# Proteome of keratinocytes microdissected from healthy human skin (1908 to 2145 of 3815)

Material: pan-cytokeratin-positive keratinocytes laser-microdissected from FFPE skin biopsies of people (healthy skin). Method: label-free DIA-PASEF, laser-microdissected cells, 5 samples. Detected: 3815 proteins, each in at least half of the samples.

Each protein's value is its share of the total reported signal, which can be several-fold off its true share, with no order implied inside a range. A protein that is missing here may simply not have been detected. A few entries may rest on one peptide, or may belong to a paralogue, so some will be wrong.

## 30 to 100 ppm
Gene,Accession,Name
AACS,Q86V21,Acetoacetyl-CoA synthetase
ABR,Q12979,Active breakpoint cluster region-related protein
ACADSB,P45954,"Short/branched chain specific acyl-CoA dehydrogenase, mitochondrial"
ACOT13,Q9NPJ3,Acyl-coenzyme A thioesterase 13
ACOT2/ACOT1,P49753,"Acyl-coenzyme A thioesterase 2, mitochondrial"
ADPRS,Q9NX46,ADP-ribosylhydrolase ARH3
AHSA1,O95433,Activator of 90 kDa heat shock protein ATPase homolog 1
AIDA,Q96BJ3,"Axin interactor, dorsalization-associated protein"
AKR1D1,P51857,Aldo-keto reductase family 1 member D1
ALDH16A1,Q8IZ83,Aldehyde dehydrogenase family 16 member A1
ANKS1B,Q7Z6G8,Ankyrin repeat and sterile alpha motif domain-containing protein 1B
ANP32E,Q9BTT0,Acidic leucine-rich nuclear phosphoprotein 32 family member E
ANXA6,P08133,Annexin A6
AP1M2,Q9Y6Q5,AP-1 complex subunit mu-2
AP3B1,O00203,AP-3 complex subunit beta-1
APCS,P02743,Serum amyloid P-component
AQR,O60306,RNA helicase aquarius
ARHGEF7,Q14155,Rho guanine nucleotide exchange factor 7
ARMC10,Q8N2F6,Armadillo repeat-containing protein 10
ARPC1B,O15143,Actin-related protein 2/3 complex subunit 1B
ATP6V1C2,Q8NEY4,V-type proton ATPase subunit C 2
ATP6V1D,Q9Y5K8,V-type proton ATPase subunit D
BLMH,Q13867,Bleomycin hydrolase
BOLA2,Q9H3K6,BolA-like protein 2
C11orf68,Q9H3H3,UPF0696 protein C11orf68
C9,P02748,Complement component C9
CA12,O43570,Carbonic anhydrase 12
CAB39,Q9Y376,Calcium-binding protein 39
CACNA1A,O00555,Voltage-dependent P/Q-type calcium channel subunit alpha-1A
CACYBP,Q9HB71,Calcyclin-binding protein
CAVIN3,Q969G5,Caveolae-associated protein 3
CCNK,O75909,Cyclin-K
CDK11B,P21127,Cyclin-dependent kinase 11B
CHERP,Q8IWX8,Calcium homeostasis endoplasmic reticulum protein
CHMP1B,Q7LBR1,Charged multivesicular body protein 1b
CIAO2B,Q9Y3D0,Cytosolic iron-sulfur assembly component 2B
CNOT1,A5YKK6,CCR4-NOT transcription complex subunit 1
COPE,O14579,Coatomer subunit epsilon
COPS2,P61201,COP9 signalosome complex subunit 2
COPS4,Q9BT78,COP9 signalosome complex subunit 4
CST3,P01034,Cystatin-C
CSTF2,P33240,Cleavage stimulation factor subunit 2
CSTF3,Q12996,Cleavage stimulation factor subunit 3
CTSC,P53634,Dipeptidyl peptidase 1
CUL3,Q13618,Cullin-3
CUL5,Q93034,Cullin-5
CUTA,O60888,Protein CutA
CYB5R2,Q6BCY4,NADH-cytochrome b5 reductase 2
DAG1,Q14118,Dystroglycan 1
DAP,P51397,Death-associated protein 1
DBR1,Q9UK59,Lariat debranching enzyme
DERPC,P0CG12,Decreased expression in renal and prostate cancer protein
DLG1,Q12959,Disks large homolog 1
DNAH8,Q96JB1,Dynein axonemal heavy chain 8
DPM1,O60762,Dolichol-phosphate mannosyltransferase subunit 1
DRG2,P55039,Developmentally-regulated GTP-binding protein 2
DTYMK,P23919,Thymidylate kinase
DUOX1,Q9NRD9,Dual oxidase 1
ECHDC3,Q96DC8,"Enoyl-CoA hydratase domain-containing protein 3, mitochondrial"
EIF2B3,Q9NR50,Translation initiation factor eIF2B subunit gamma
ELF1,P32519,ETS-related transcription factor Elf-1
ELOB,Q15370,Elongin-B
ELP1,O95163,Elongator complex protein 1
ENY2,Q9NPA8,Transcription and mRNA export factor ENY2
EPS15,P42566,Epidermal growth factor receptor substrate 15
EPS15L1,Q9UBC2,Epidermal growth factor receptor substrate 15-like 1
ERLIN1,O75477,Erlin-1
EXOC1,Q9NV70,Exocyst complex component 1
EXOC2,Q96KP1,Exocyst complex component 2
EXOC3,O60645,Exocyst complex component 3
EXOC5,O00471,Exocyst complex component 5
EXOC6B,Q9Y2D4,Exocyst complex component 6B
EXOC7,Q9UPT5,Exocyst complex component 7
EXOC8,Q8IYI6,Exocyst complex component 8
FAF1,Q9UNN5,FAS-associated factor 1
FAM3C,Q92520,Protein FAM3C
FAM83C,Q9BQN1,Protein FAM83C
FHL1,Q13642,Four and a half LIM domains protein 1
FIP1L1,Q6UN15,Pre-mRNA 3'-end-processing factor FIP1
FLOT2,Q14254,Flotillin-2
FTL,P02792,Ferritin light chain
FUNDC2,Q9BWH2,FUN14 domain-containing protein 2
GCA,P28676,Grancalcin
GCLC,P48506,Glutamate--cysteine ligase catalytic subunit
GFM1,Q96RP9,"Elongation factor G, mitochondrial"
GHITM,Q9H3K2,Growth hormone-inducible transmembrane protein
GJA1,P17302,Gap junction alpha-1 protein
GNL2,H0YG10,G protein nucleolar 2
GSK3B,P49841,Glycogen synthase kinase-3 beta
GTF3C2,Q8WUA4,General transcription factor 3C polypeptide 2
HGS,O14964,Hepatocyte growth factor-regulated tyrosine kinase substrate
HK2,P52789,Hexokinase-2
HLA-DQB1,P01920,"HLA class II histocompatibility antigen, DQ beta 1 chain"
HMGN5,P82970,High mobility group nucleosome-binding domain-containing protein 5
HSPB8,Q9UJY1,Heat shock protein beta-8
HSPBP1,Q9NZL4,Hsp70-binding protein 1
HSPH1,Q92598,Heat shock protein 105 kDa
IDE,P14735,Insulin-degrading enzyme
IGF2R,P11717,Cation-independent mannose-6-phosphate receptor
IGKV3-20,P01619,Immunoglobulin kappa variable 3-20
IGSF8,Q969P0,Immunoglobulin superfamily member 8
IK,Q13123,Protein Red
IMPA1,P29218,Inositol monophosphatase 1
IPO4,Q8TEX9,Importin-4
ITPR2,Q14571,"Inositol 1,4,5-trisphosphate-gated calcium channel ITPR2"
KCTD12,Q96CX2,BTB/POZ domain-containing protein KCTD12
KEAP1,Q14145,Kelch-like ECH-associated protein 1
LGALS3BP,Q08380,Galectin-3-binding protein
LLGL2,Q6P1M3,LLGL scribble cell polarity complex component 2
LMF2,Q9BU23,Lipase maturation factor 2
LMO7,Q8WWI1,LIM domain only protein 7
LRRC59,Q96AG4,Leucine-rich repeat-containing protein 59
LRRFIP1,Q32MZ4,Leucine-rich repeat flightless-interacting protein 1
LYPLAL1,Q5VWZ2,Lysophospholipase-like protein 1
MAP1B,P46821,Microtubule-associated protein 1B
MAP2K1,Q02750,Dual specificity mitogen-activated protein kinase kinase 1
MARCKS,P29966,Myristoylated alanine-rich C-kinase substrate
MBLAC2,Q68D91,Acyl-coenzyme A thioesterase MBLAC2
MCCC1,Q96RQ3,"Methylcrotonoyl-CoA carboxylase subunit alpha, mitochondrial"
MLF2,Q15773,Myeloid leukemia factor 2
MRPL12,P52815,Large ribosomal subunit protein bL12m
MRPL17,Q9NRX2,Large ribosomal subunit protein bL17m
MRPS2,Q9Y399,Small ribosomal subunit protein uS2m
MSH2,P43246,DNA mismatch repair protein Msh2
MUC2,Q02817,Mucin-2
NCOA5,Q9HCD5,Nuclear receptor coactivator 5
NCSTN,Q92542,Nicastrin
NDUFB1,O75438,NADH dehydrogenase [ubiquinone] 1 beta subcomplex subunit 1
NDUFB9,Q9Y6M9,NADH dehydrogenase [ubiquinone] 1 beta subcomplex subunit 9
NELFB,Q8WX92,Negative elongation factor B
NFIX,Q14938,Nuclear factor 1 X-type
NFYC,Q13952,Nuclear transcription factor Y subunit gamma
NMI,Q13287,N-myc-interactor
NMT1,P30419,Glycylpeptide N-tetradecanoyltransferase 1
NUDC,Q9Y266,Nuclear migration protein nudC
NUP133,Q8WUM0,Nuclear pore complex protein Nup133
NUP155,O75694,Nuclear pore complex protein Nup155
NUP205,Q92621,Nuclear pore complex protein Nup205
NUP214,P35658,Nuclear pore complex protein Nup214
OPA3,Q9H6K4,Optic atrophy 3 protein
PAK2,Q13177,Serine/threonine-protein kinase PAK 2
PARD6G,Q9BYG4,Partitioning defective 6 homolog gamma
PBDC1,Q9BVG4,Protein PBDC1
PDCD5,O14737,Programmed cell death protein 5
PDLIM5,Q96HC4,PDZ and LIM domain protein 5
PDXK,O00764,Pyridoxal kinase
PEA15,Q15121,Astrocytic phosphoprotein PEA-15
PGAM5,Q96HS1,"Serine/threonine-protein phosphatase PGAM5, mitochondrial"
PHETA1,Q8N4B1,Sesquipedalian-1
PHF5A,Q7RTV0,PHD finger-like domain-containing protein 5A
PIH1D1,Q9NWS0,PIH1 domain-containing protein 1
PIP4K2C,Q8TBX8,Phosphatidylinositol 5-phosphate 4-kinase type-2 gamma
PIR,O00625,Pirin
PLAA,Q9Y263,Phospholipase A-2-activating protein
PLG,P00747,Plasminogen
POR,P16435,NADPH--cytochrome P450 reductase
PPP1R14C,Q8TAE6,Protein phosphatase 1 regulatory subunit 14C
PPP2CA,P67775,Serine/threonine-protein phosphatase 2A catalytic subunit alpha isoform
PQBP1,O60828,Polyglutamine-binding protein 1
PRKRA,O75569,Interferon-inducible double-stranded RNA-dependent protein kinase activator A
PRPF40A,O75400,Pre-mRNA-processing factor 40 homolog A
PSIP1,O75475,PC4 and SFRS1-interacting protein
PTER,Q96BW5,N-acetyltaurine hydrolase
PTGR1,Q14914,Prostaglandin reductase 1
PTK6,Q13882,Protein-tyrosine kinase 6
PTK7,Q13308,Inactive tyrosine-protein kinase 7
PTPN11,Q06124,Tyrosine-protein phosphatase non-receptor type 11
PTPN6,P29350,Tyrosine-protein phosphatase non-receptor type 6
PYM1,Q9BRP8,Partner of Y14 and mago
RALB,P11234,Ras-related protein Ral-B
RANBP3,Q9H6Z4,Ran-binding protein 3
RBM15,Q96T37,RNA-binding protein 15
RBP1,P09455,Retinol-binding protein 1
RDH12,Q96NR8,Retinol dehydrogenase 12
RDH13,Q8NBN7,Retinol dehydrogenase 13
RHOT1,Q8IXI2,Mitochondrial Rho GTPase 1
RIC1,Q4ADV7,Guanine nucleotide exchange factor subunit RIC1
RIC8A,Q9NPQ8,Chaperone Ric-8A
RIOX1,Q9H6W3,Ribosomal oxygenase 1
RNF20,Q5VTR2,E3 ubiquitin-protein ligase BRE1A
RNPS1,Q15287,RNA-binding protein with serine-rich domain 1
RPRD1B,Q9NQG5,Regulation of nuclear pre-mRNA domain-containing protein 1B
RRAGA,Q7L523,Ras-related GTP-binding protein A
RRAGC,Q9HB90,Ras-related GTP-binding protein C
RRP9,O43818,U3 small nucleolar RNA-interacting protein 2
RTF1,Q92541,RNA polymerase-associated protein RTF1 homolog
RUFY1,Q96T51,RUN and FYVE domain-containing protein 1
RXRA,P19793,Retinoic acid receptor RXR-alpha
SAP30BP,Q9UHR5,SAP30-binding protein
SCAMP2,O15127,Secretory carrier-associated membrane protein 2
SCO1,O75880,"Protein SCO1 homolog, mitochondrial"
SEC23A,Q15436,Protein transport protein Sec23A
SERPINB6,P35237,Serpin B6
SF3A2,Q15428,Splicing factor 3A subunit 2
SGSH,P51688,N-sulphoglucosamine sulphohydrolase
SHTN1,A0MZ66,Shootin-1
SLC35F6,Q8N357,Solute carrier family 35 member F6
SLK,Q9H2G2,STE20-like serine/threonine-protein kinase
SMARCA5,O60264,SWI/SNF-related matrix-associated actin-dependent regulator of chromatin subfamily A member 5
SMARCC1,Q92922,SWI/SNF complex subunit SMARCC1
SMURF1,Q9HCE7,E3 ubiquitin-protein ligase SMURF1
SNRPC,P09234,U1 small nuclear ribonucleoprotein C
SNW1,Q13573,SNW domain-containing protein 1
SRSF11,Q05519,Serine/arginine-rich splicing factor 11
STRAP,Q9Y3F4,Serine-threonine kinase receptor-associated protein
STX7,O15400,Syntaxin-7
SURF4,O15260,Surfeit locus protein 4
TCEAL4,Q96EI5,Transcription elongation factor A protein-like 4
TFG,Q92734,Protein TFG
TGFBI,Q15582,Transforming growth factor-beta-induced protein ig-h3
TICAM2/TMED7,Q86XR7,TIR domain-containing adapter molecule 2
TIMM13,Q9Y5L4,Mitochondrial import inner membrane translocase subunit Tim13
TIMM44,O43615,Mitochondrial import inner membrane translocase subunit TIM44
TM9SF2,Q99805,Transmembrane 9 superfamily member 2
TMCO1,Q9UM00,Calcium load-activated calcium channel
TMED4,Q7Z7H5,Transmembrane emp24 domain-containing protein 4
TOM1,O60784,Target of Myb1 membrane trafficking protein
TRA2A,Q13595,Transformer-2 protein homolog alpha
TRADD,Q15628,Tumor necrosis factor receptor type 1-associated DEATH domain protein
TRAPPC1,Q9Y5R8,Trafficking protein particle complex subunit 1
TRIM16,O95361,Tripartite motif-containing protein 16
TTN,Q8WZ42,Titin
TWF2,Q6IBS0,Twinfilin-2
UBE2L6,O14933,Ubiquitin/ISG15-conjugating enzyme E2 L6
UBXN1,Q04323,UBX domain-containing protein 1
UBXN4,Q92575,UBX domain-containing protein 4
UGDH,O60701,UDP-glucose 6-dehydrogenase
UGGT1,Q9NYU2,UDP-glucose:glycoprotein glucosyltransferase 1
UMPS,P11172,Uridine 5'-monophosphate synthase
VAMP7,P51809,Vesicle-associated membrane protein 7
VAMP8,Q9BV40,Vesicle-associated membrane protein 8
WASH3P/WASH2P,C4AMC7,Putative WAS protein family homolog 3
WDR43,Q15061,WD repeat-containing protein 43
WIPF2,Q8TF74,WAS/WASL-interacting protein family member 2
YES1,P07947,Tyrosine-protein kinase Yes
YKT6,O15498,Synaptobrevin homolog YKT6
YTHDF2,Q9Y5A9,YTH domain-containing family protein 2
ZC2HC1A,Q96GY0,Zinc finger C2HC domain-containing protein 1A